**At1g67900, BTB/POZ domain-containing protein At1g67900 in Arabidopsis thaliana**

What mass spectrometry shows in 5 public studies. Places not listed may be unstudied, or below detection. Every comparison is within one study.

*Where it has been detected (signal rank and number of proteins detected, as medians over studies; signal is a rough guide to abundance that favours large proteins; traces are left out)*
* root	no. 2700 of 7800 (2 studies, 2000 to 3500)
* whole plant	no. 3600 of 10000 (1 study)

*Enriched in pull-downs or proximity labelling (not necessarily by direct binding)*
* streptavidin pull-downs from 7-day-old Arabidopsis thaliana seedlings expressing TurboID-Venus-ROP6 vs streptavidin pull-downs from 7-day-old Arabidopsis thaliana seedlings expressing TurboID-YFP; TurboID-ROP6 pull-down vs TurboID-YFP alone, both IAA-treated: quantified only in ROP6 IAA (n=3)
* miniTurbo proximity-labelling pull-downs from Arabidopsis thaliana seedlings; NRL5-miniTurbo pull-down vs promoter-only YFP-miniTurbo, both on control plates: 1200x (n=6)
* miniTurbo proximity-labelling pull-downs from Arabidopsis thaliana seedlings; NRL5-miniTurbo pull-down vs promoter-only YFP-miniTurbo, both under low water potential: 460x (n=4)
* miniTurbo proximity-labelling pull-downs from Arabidopsis thaliana seedlings; NRL5 P335L-miniTurbo pull-down vs promoter-only YFP-miniTurbo, both on control plates: 1200x (n=6)